== Phosphosite changes in human WM239a melanoma cells after a short exposure to the MEK inhibitor trametinib ==

WM239a is a human melanoma cell line, here carrying an empty-vector control construct. The cells were exposed for 2 hours to 100 nM trametinib or to the DMSO vehicle. Trametinib is an allosteric MEK1/2 inhibitor that blocks phosphorylation and activation of the ERK1/2 MAP kinases. Changes in phosphorylation therefore mark sites that depend on ongoing MEK–ERK signalling.

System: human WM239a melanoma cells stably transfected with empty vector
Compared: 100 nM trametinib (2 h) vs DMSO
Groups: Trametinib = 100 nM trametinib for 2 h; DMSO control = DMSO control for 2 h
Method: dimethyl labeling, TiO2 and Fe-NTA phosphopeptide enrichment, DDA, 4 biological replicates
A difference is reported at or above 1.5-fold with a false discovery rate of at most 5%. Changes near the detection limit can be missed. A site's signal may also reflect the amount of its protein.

Of 16812 phosphorylation sites tested, 10 were higher and 71 lower in “Trametinib” than in “DMSO control”.

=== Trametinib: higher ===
AP1G2 S151 (AP-1 complex subunit gamma-like 2) [O75843] [46x]
ZNF493 T46 and/or T49 (Zinc finger protein 493) [Q6ZR52] [44x]
AHCTF1 S1402 (Protein ELYS) [Q8WYP5] [13x]
KCTD9 S11 (BTB/POZ domain-containing protein KCTD9) [Q7L273] [13x]
SP100 S451 (Nuclear autoantigen Sp-100) [P23497] [6.8x]
PLEKHG3 S1040 (Pleckstrin homology domain-containing family G member 3) [A1L390] [5.9x]
TBC1D4 S591 (TBC1 domain family member 4) [O60343] [5.7x]
TACC2 S2317 (Transforming acidic coiled-coil-containing protein 2) [O95359] [5.4x]
CIC S2291 (Protein capicua homolog) [Q96RK0] [4.5x]
NUP214 S430 (Nuclear pore complex protein Nup214) [P35658] [4.2x]

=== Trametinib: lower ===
MCC S199 (Colorectal mutant cancer protein) [P23508] [48x]
L3MBTL2 S304 (Lethal(3)malignant brain tumor-like protein 2) [Q969R5] [44x]
ARHGEF12 S637 (Rho guanine nucleotide exchange factor 12) [Q9NZN5] [41x]
ETV3 S139 (ETS translocation variant 3) [P41162] [37x]
PHLDB1 S310 and/or S314 (Pleckstrin homology-like domain family B member 1) [Q86UU1] [23x]
ERF S131 (ETS domain-containing transcription factor ERF) [P50548] [23x]
ETS1 T38 (Protein C-ets-1) [P14921] [23x]
MAPK1 Y187 (Mitogen-activated protein kinase 1) [P28482] [22x]
MRTFB S66 (Myocardin-related transcription factor B) [Q9ULH7] [20x]
RAB3GAP1 S537 (Rab3 GTPase-activating protein catalytic subunit) [Q15042] [17x]
ZNF362 S404 (Zinc finger protein 362) [Q5T0B9] [15x]
ARFGEF2 S1511 (Brefeldin A-inhibited guanine nucleotide-exchange protein 2) [Q9Y6D5] [15x]
PPP1R12A S507 (Protein phosphatase 1 regulatory subunit 12A) [O14974] [15x]
ERF S327 (ETS domain-containing transcription factor ERF) [P50548] [14x]
ELOA S137 (Elongin-A) [Q14241] [12x]
MAPK1 T185 (Mitogen-activated protein kinase 1) [P28482] [12x]
RHBDF1 S346 (Inactive rhomboid protein 1) [Q96CC6] [12x]
MAP2K2/MAP2K1 S226 (Dual specificity mitogen-activated protein kinase kinase 2) [P36507] [11x]
PJA1 S265 (E3 ubiquitin-protein ligase Praja-1) [Q8NG27] [11x]
ALS2 S755 (Alsin) [Q96Q42] [10x]
ALS2 S757 (Alsin) [Q96Q42] [10x]
ALS2 S758 (Alsin) [Q96Q42] [10x]
TACC1 S276 (Transforming acidic coiled-coil-containing protein 1) [O75410] [10x]
ALS2 Y747 (Alsin) [Q96Q42] [9.9x]
TPR S2155 (Nucleoprotein TPR) [P12270] [9.7x]
STIM2 S697 (Stromal interaction molecule 2) [Q9P246] [9.3x]
DDI2 S194 (Protein DDI1 homolog 2) [Q5TDH0] [9.3x]
FOXO4 S230 (Forkhead box protein O4) [P98177] [9.3x]
MAP2 T290 (Microtubule-associated protein 2) [P11137] [8.9x]
LIN9 S65 (Protein lin-9 homolog) [Q5TKA1] [8.6x]
ZC3H7B T224 (Zinc finger CCCH domain-containing protein 7B) [Q9UGR2] [8.1x]
ERF S185 (ETS domain-containing transcription factor ERF) [P50548] [7.9x]
TNIP1 S77 (TNFAIP3-interacting protein 1) [Q15025] [7.7x]
MAP2 S311 (Microtubule-associated protein 2) [P11137] [7.7x]
POLR2M S179 (DNA-directed RNA polymerase II subunit GRINL1A) [P0CAP2] [7.3x]
RAF1 S29 (RAF proto-oncogene serine/threonine-protein kinase) [P04049] [7.2x]
KNL1 S1076 (Outer kinetochore KNL1 complex subunit KNL1) [Q8NG31] [7.1x]
SLMAP S148 (Sarcolemmal membrane-associated protein) [Q14BN4] [7.1x]
GGA2 S177 (ADP-ribosylation factor-binding protein GGA2) [Q9UJY4] [7x]
PAK1 S144 (Serine/threonine-protein kinase PAK 1) [Q13153] [6.7x]
AHNAK S5110 (Neuroblast differentiation-associated protein AHNAK) [Q09666] [6.6x]
WDR62 S49 (WD repeat-containing protein 62) [O43379] [6.5x]
MAP2K2/MAP2K1 S222 (Dual specificity mitogen-activated protein kinase kinase 2) [P36507] [6x]
RAF1 S642 (RAF proto-oncogene serine/threonine-protein kinase) [P04049] [5.9x]
WASHC2C S478 (WASH complex subunit 2C) [Q9Y4E1] [5.9x]
ZYX S143 (Zyxin) [Q15942] [5.9x]
ERF T526 (ETS domain-containing transcription factor ERF) [P50548] [5.7x]
ERF S531 (ETS domain-containing transcription factor ERF) [P50548] [5.6x]
GIGYF2 S30 (GRB10-interacting GYF protein 2) [Q6Y7W6] [5.5x]
RPS6KA1 S380 (Ribosomal protein S6 kinase alpha-1) [Q15418] [5.5x]
RAI14 S293 (Ankycorbin) [Q9P0K7] [5.4x]
REPS1 S709 (RalBP1-associated Eps domain-containing protein 1) [Q96D71] [5.2x]
CDT1 S73 (DNA replication factor Cdt1) [Q9H211] [5.1x]
NCBP1 T21 (Nuclear cap-binding protein subunit 1) [Q09161] [5x]
ARHGEF35 S450 (Rho guanine nucleotide exchange factor 35) [A5YM69] [4.8x]
ARHGEF2 T679 (Rho guanine nucleotide exchange factor 2) [Q92974] [4.8x]
TSC2 S1798 (Tuberin) [P49815] [4.8x]
ERF S489 (ETS domain-containing transcription factor ERF) [P50548] [4.7x]
CTTNBP2NL S563 (CTTNBP2 N-terminal-like protein) [Q9P2B4] [4.7x]
MLPH S191 (Melanophilin) [Q9BV36] [4.7x]
AHNAK S3426 (Neuroblast differentiation-associated protein AHNAK) [Q09666] [4.3x]
MARCKS S118 (Myristoylated alanine-rich C-kinase substrate) [P29966] [4.2x]
ADGRE5 S831 (Adhesion G protein-coupled receptor E5) [P48960] [4.2x]
AHNAK S2397 (Neuroblast differentiation-associated protein AHNAK) [Q09666] [4.1x]
ARHGAP32 S863 (Rho GTPase-activating protein 32) [A7KAX9] [4.1x]
SSH1 S897 (Protein phosphatase Slingshot homolog 1) [Q8WYL5] [4x]
MAP7D3 S524 (MAP7 domain-containing protein 3) [Q8IWC1] [3.8x]
SPECC1L S868 (Cytospin-A) [Q69YQ0] [3.8x]
CBLB S977 (E3 ubiquitin-protein ligase CBL-B) [Q13191] [3.8x]
AHNAK S5099 (Neuroblast differentiation-associated protein AHNAK) [Q09666] [3.6x]
AUP1 S288 (Lipid droplet-regulating VLDL assembly factor AUP1) [Q9Y679] [3.4x]

Sites on MAPK1 T185 and Y187, the two activating residues in the ERK2 activation loop, drop sharply, as expected when MEK is blocked. Many of the other falling sites lie on known ERK substrates: the ETS-family transcriptional repressors ERF and ETV3, ETS1 T38, and the RAF1 feedback sites S29 and S642. Far fewer sites rise than fall, and the rising ones share no obvious common theme.